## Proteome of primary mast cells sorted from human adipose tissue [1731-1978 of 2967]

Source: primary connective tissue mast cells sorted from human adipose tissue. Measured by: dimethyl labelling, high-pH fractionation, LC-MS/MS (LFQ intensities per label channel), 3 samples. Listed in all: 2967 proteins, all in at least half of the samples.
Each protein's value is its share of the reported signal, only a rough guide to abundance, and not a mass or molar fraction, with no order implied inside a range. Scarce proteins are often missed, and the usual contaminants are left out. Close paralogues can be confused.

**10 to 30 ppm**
- ACAA1 3-ketoacyl-CoA thiolase, peroxisomal
- ACAP2 Arf-GAP with coiled-coil, ANK repeat and PH domain-containing protein 2
- ACSF2 Medium-chain acyl-CoA ligase ACSF2, mitochondrial
- ACSL3 Fatty acid CoA ligase Acsl3
- ADA Adenosine deaminase
- AGL Glycogen debranching enzyme
- AIMP2 Aminoacyl tRNA synthase complex-interacting multifunctional protein 2
- AKAP5 A-kinase anchor protein 5
- AKR7A2 Aflatoxin B1 aldehyde reductase member 2
- AMPD2 AMP deaminase 2
- AMPD3 AMP deaminase 3
- ANO10 Anoctamin-10
- AP1S2 AP-1 complex subunit sigma-2
- APOD Apolipoprotein D
- ARF5 ADP-ribosylation factor 5
- ARHGAP17 Rho GTPase-activating protein 17
- ARHGAP30 Rho GTPase-activating protein 30
- ARHGAP4 Rho GTPase-activating protein 4
- ARMC10 Armadillo repeat-containing protein 10
- ATP6V0A1 V-type proton ATPase 116 kDa subunit a 1
- ATP6V1G1 V-type proton ATPase subunit G 1
- BAG1 BAG family molecular chaperone regulator 1
- BCKDHA 2-oxoisovalerate dehydrogenase subunit alpha, mitochondrial
- BCKDHB 2-oxoisovalerate dehydrogenase subunit beta, mitochondrial
- BDH2 Dehydrogenase/reductase SDR family member 6
- BIN2 Bridging integrator 2
- BOD1L1 Biorientation of chromosomes in cell division protein 1-like 1
- BRCC3 Lys-63-specific deubiquitinase BRCC36
- BRD4 Bromodomain-containing protein 4
- BRK1 Protein BRICK1
- C3 Complement C3
- CARD19 Caspase recruitment domain-containing protein 19
- CATSPER2 Cation channel sperm-associated protein 2
- CC2D1A Coiled-coil and C2 domain-containing protein 1A
- CD33 Myeloid cell surface antigen CD33
- CDKN2AIP CDKN2A-interacting protein
- CHMP2A Charged multivesicular body protein 2a
- CLIP1 CAP-Gly domain-containing linker protein 1
- CNOT1 CCR4-NOT transcription complex subunit 1
- CNPY3 Protein canopy homolog 3
- COASY Bifunctional coenzyme A synthase
- COMMD1 COMM domain-containing protein 1
- COMMD9 COMM domain-containing protein 9
- COPS7A COP9 signalosome complex subunit 7a
- CPOX Oxygen-dependent coproporphyrinogen-III oxidase, mitochondrial
- CPQ Carboxypeptidase Q
- CUL2 Cullin-2
- CYP20A1 Cytochrome P450 20A1
- DARS2 Aspartate--tRNA ligase, mitochondrial
- DDRGK1 DDRGK domain-containing protein 1
- DDX21 Nucleolar RNA helicase 2
- DDX3X ATP-dependent RNA helicase DDX3X
- DDX42 ATP-dependent RNA helicase DDX42
- DENND4C DENN domain-containing protein 4C
- DOK3 Docking protein 3
- DPM3 Dolichol-phosphate mannosyltransferase subunit 3
- DPYD Dihydropyrimidine dehydrogenase [NADP(+)]
- DRAP1 Dr1-associated corepressor
- DUSP23 Dual specificity protein phosphatase 23
- DYNLRB1/DYNLRB2 Dynein light chain roadblock-type 1
- EEF1E1 Eukaryotic translation elongation factor 1 epsilon-1
- EEFSEC Selenocysteine-specific elongation factor
- EIF2B1 Translation initiation factor eIF2B subunit alpha
- EIF2S2 Eukaryotic translation initiation factor 2 subunit 2
- EIF4G2 Eukaryotic translation initiation factor 4 gamma 2
- ETFDH Electron transfer flavoprotein-ubiquinone oxidoreductase, mitochondrial
- F11R Junctional adhesion molecule A
- FAM162A Protein FAM162A
- FER Tyrosine-protein kinase Fer
- FKBP8 Peptidyl-prolyl cis-trans isomerase FKBP8
- FN1 Fibronectin
- FN3K Fructosamine-3-kinase
- FNBP1 Formin-binding protein 1
- GCHFR GTP cyclohydrolase 1 feedback regulatory protein
- GIMAP5 GTPase IMAP family member 5
- GLTP Glycolipid transfer protein
- GNB4 Guanine nucleotide-binding protein subunit beta-4
- GPAT3 Glycerol-3-phosphate acyltransferase 3
- GRAMD4 GRAM domain-containing protein 4
- GRIPAP1 GRIP1-associated protein 1
- GRPEL1 GrpE protein homolog 1, mitochondrial
- GSDMD Gasdermin-D
- GSPT1 Eukaryotic peptide chain release factor GTP-binding subunit ERF3A
- HDHD2 Haloacid dehalogenase-like hydrolase domain-containing protein 2
- HDLBP Vigilin
- HINT2 Adenosine 5'-monophosphoramidase HINT2
- HSD17B8 (3R)-3-hydroxyacyl-CoA dehydrogenase
- HSF1 Heat shock factor protein 1
- HTATSF1 17S U2 SnRNP complex component HTATSF1
- IFI30 Gamma-interferon-inducible lysosomal thiol reductase
- IGF2R Cation-independent mannose-6-phosphate receptor
- IKBKG NF-kappa-B essential modulator
- IRF2BP2 Interferon regulatory factor 2-binding protein 2
- JAK1 Tyrosine-protein kinase JAK1
- LAIR1 Leukocyte-associated immunoglobulin-like receptor 1
- LANCL2 LanC-like protein 2
- LMBRD1 Lysosomal cobalamin transport escort protein LMBD1
- LRMDA Leucine-rich melanocyte differentiation-associated protein
- LRRC57 Leucine-rich repeat-containing protein 57
- LSM5 U6 snRNA-associated Sm-like protein LSm5
- LYPLAL1 Lysophospholipase-like protein 1
- LZIC Protein LZIC
- MAP2K2 Dual specificity mitogen-activated protein kinase kinase 2
- MAP2K3 Dual specificity mitogen-activated protein kinase kinase 3
- MAPRE2 Microtubule-associated protein RP/EB family member 2
- MBLAC2 Acyl-coenzyme A thioesterase MBLAC2
- MBNL1 Muscleblind-like protein 1
- MCCC1 Methylcrotonoyl-CoA carboxylase subunit alpha, mitochondrial
- MDC1 Mediator of DNA damage checkpoint protein 1
- MIER1 Mesoderm induction early response protein 1
- MPI Mannose-6-phosphate isomerase
- MRE11 Double-strand break repair protein MRE11
- MRPS22 Small ribosomal subunit protein mS22
- MYCBP c-Myc-binding protein
- MYO9B Unconventional myosin-IXb
- NAPG Gamma-soluble NSF attachment protein
- NAXD ATP-dependent (S)-NAD(P)H-hydrate dehydratase
- NBEAL2 Neurobeachin-like protein 2
- NCEH1 Neutral cholesterol ester hydrolase 1
- NCK1 SH2/SH3 adapter protein NCK1
- NDRG1 Protein NDRG1
- NDUFA2 NADH dehydrogenase [ubiquinone] 1 alpha subcomplex subunit 2
- NDUFA8 NADH dehydrogenase [ubiquinone] 1 alpha subcomplex subunit 8
- NDUFS2 NADH dehydrogenase [ubiquinone] iron-sulfur protein 2, mitochondrial
- NDUFS6 NADH dehydrogenase [ubiquinone] iron-sulfur protein 6, mitochondrial
- NDUFS8 NADH dehydrogenase [ubiquinone] iron-sulfur protein 8, mitochondrial
- NDUFV3 NADH dehydrogenase [ubiquinone] flavoprotein 3, mitochondrial
- NEU1 Sialidase-1
- NFS1 Cysteine desulfurase
- NHP2 H/ACA ribonucleoprotein complex subunit 2
- NIPSNAP1 Protein NipSnap homolog 1
- NOP10 H/ACA ribonucleoprotein complex subunit 3
- NPEPL1 Probable aminopeptidase NPEPL1
- NQO2 Ribosyldihydronicotinamide dehydrogenase [quinone]
- NR2C2 Nuclear receptor subfamily 2 group C member 2
- NRBP1 Nuclear receptor-binding protein
- NT5C 5'(3')-deoxyribonucleotidase, cytosolic type
- NUP37 Nucleoporin Nup37
- NUP54 Nucleoporin p54
- NUP62 Nuclear pore glycoprotein p62
- NUP98 Nuclear pore complex protein Nup98-Nup96
- ORM1 Alpha-1-acid glycoprotein 1
- PABPN1/BCL2L2 Polyadenylate-binding protein 2
- PACS1 Phosphofurin acidic cluster sorting protein 1
- PANK4 4'-phosphopantetheine phosphatase
- PARVG Gamma-parvin
- PAXBP1 PAX3- and PAX7-binding protein 1
- PAXX Protein PAXX
- PCYT1A Choline-phosphate cytidylyltransferase A
- PDE12 2',5'-phosphodiesterase 12
- PDLIM5 PDZ and LIM domain protein 5
- PDP1 [Pyruvate dehydrogenase [acetyl-transferring]]-phosphatase 1, mitochondrial
- PHF5A PHD finger-like domain-containing protein 5A
- PHKA2 Phosphorylase b kinase regulatory subunit alpha, liver isoform
- PIK3R6 Phosphoinositide 3-kinase regulatory subunit 6
- PLBD2 Putative phospholipase B-like 2
- PLEKHO2 Pleckstrin homology domain-containing family O member 2
- PLP2 Proteolipid protein 2
- PLPBP Pyridoxal phosphate homeostasis protein
- PMPCB Mitochondrial-processing peptidase subunit beta
- PPA1 Inorganic pyrophosphatase
- PPP1R18 Phostensin
- PPP6R3 Serine/threonine-protein phosphatase 6 regulatory subunit 3
- PRAF2 PRA1 family protein 2
- PRMT5 Protein arginine N-methyltransferase 5
- PRNP Major prion protein
- PRRC1 Protein PRRC1
- PSMB8 Proteasome subunit beta type-8
- PSMD4 26S proteasome non-ATPase regulatory subunit 4
- PSMF1 Proteasome inhibitor PI31 subunit
- PTPN11 Tyrosine-protein phosphatase non-receptor type 11
- PVALB Parvalbumin alpha
- RAB20 Ras-related protein Rab-20
- RAB33B Ras-related protein Rab-33B
- RAB38 Ras-related protein Rab-38
- RAB3GAP2 Rab3 GTPase-activating protein non-catalytic subunit
- RAB9A/RAB9B Ras-related protein Rab-9A
- RABL6 Rab-like protein 6
- RCC1 Regulator of chromosome condensation
- RER1 Protein RER1
- RFC2 Replication factor C subunit 2
- RGS10 Regulator of G-protein signaling 10
- RHEB GTP-binding protein Rheb
- RHOT1 Mitochondrial Rho GTPase 1
- RIGI Antiviral innate immune response receptor RIG-I
- RIN3 Ras and Rab interactor 3
- RPL19 Large ribosomal subunit protein eL19
- RPL26 Large ribosomal subunit protein uL24
- RPL36 Large ribosomal subunit protein eL36
- RPS10 Small ribosomal subunit protein eS10
- RPS23 Small ribosomal subunit protein uS12
- RPUSD2 Pseudouridylate synthase RPUSD2
- RUFY1 RUN and FYVE domain-containing protein 1
- SCAMP3 Secretory carrier-associated membrane protein 3
- SCPEP1 Retinoid-inducible serine carboxypeptidase
- SEC63 Translocation protein SEC63 homolog
- SEPHS1 Selenide, water dikinase 1
- SERPINF2 Alpha-2-antiplasmin
- SFXN1 Sideroflexin-1
- SH3GLB2 Endophilin-B2
- SIRPA/SIRPB1 Tyrosine-protein phosphatase non-receptor type substrate 1
- SLC25A4 ADP/ATP translocase 1
- SLC27A1 Long-chain fatty acid transport protein 1
- SLC27A2 Long-chain fatty acid transport protein 2
- SLC2A13 Proton myo-inositol cotransporter
- SLC8A3 Sodium/calcium exchanger 3
- SLTM SAFB-like transcription modulator
- SNAPIN SNARE-associated protein Snapin
- SNRPB2 U2 small nuclear ribonucleoprotein B''
- SNRPE Small nuclear ribonucleoprotein E
- SNRPG/SNRPGP15 Small nuclear ribonucleoprotein G
- SPG21 Maspardin
- SRP68 Signal recognition particle subunit SRP68
- STAM Signal transducing adapter molecule 1
- STX11 Syntaxin-11
- SUN1 SUN domain-containing protein 1
- SVIP Small VCP/p97-interacting protein
- SYNE1 Nesprin-1
- TACC1 Transforming acidic coiled-coil-containing protein 1
- TANGO2 Transport and Golgi organization protein 2 homolog
- TIMM50 Mitochondrial import inner membrane translocase subunit TIM50
- TIMM8A Mitochondrial import inner membrane translocase subunit Tim8 A
- TIPRL TIP41-like protein
- TM9SF3 Transmembrane 9 superfamily member 3
- TMEM30A Cell cycle control protein 50A
- TMX4 Thioredoxin-related transmembrane protein 4
- TOLLIP Toll-interacting protein
- TOM1 Target of Myb1 membrane trafficking protein
- TOMM22 Mitochondrial import receptor subunit TOM22 homolog
- TPK1 Thiamine pyrophosphokinase 1
- TRAPPC8 Trafficking protein particle complex subunit 8
- TRIT1 tRNA dimethylallyltransferase
- TSPAN14 Tetraspanin-14
- TTC38 Tetratricopeptide repeat protein 38
- UBTF Nucleolar transcription factor 1
- UBXN4 UBX domain-containing protein 4
- UQCRH Cytochrome b-c1 complex subunit 6, mitochondrial
- UQCRQ Cytochrome b-c1 complex subunit 8
- VAMP2 Vesicle-associated membrane protein 2
- VBP1 Prefoldin subunit 3
- VPS18 Vacuolar protein sorting-associated protein 18 homolog
- VPS26B Vacuolar protein sorting-associated protein 26B
- WBP2 WW domain-binding protein 2
- WDR81 WD repeat-containing protein 81
- XPOT Exportin-T
- ZMPSTE24 CAAX prenyl protease 1 homolog
- ZNF185 Zinc finger protein 185
- ZW10 Centromere/kinetochore protein zw10 homolog